== Phospholipase D (VIT_09s0002g06760), Vitis vinifera [F6HXC8] ==

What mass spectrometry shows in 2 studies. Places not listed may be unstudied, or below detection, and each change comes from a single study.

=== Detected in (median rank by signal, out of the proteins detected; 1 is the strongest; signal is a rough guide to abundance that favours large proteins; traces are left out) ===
  berry mesocarp	rank 43 of 1400 (1 study)
  leaf petiole (Vitis vinifera with Grapevine red blotch virus)	rank 100 of 4000 (1 study)
  young leaf (Vitis vinifera with Grapevine red blotch virus)	rank 140 of 2400 (1 study)
  young leaf	rank 150 of 2400 (1 study)
  leaf petiole	rank 190 of 3900 (1 study)
  leaf (Vitis vinifera with Grapevine red blotch virus)	rank 610 of 3000 (1 study)
  leaf	rank 650 of 2900 (1 study)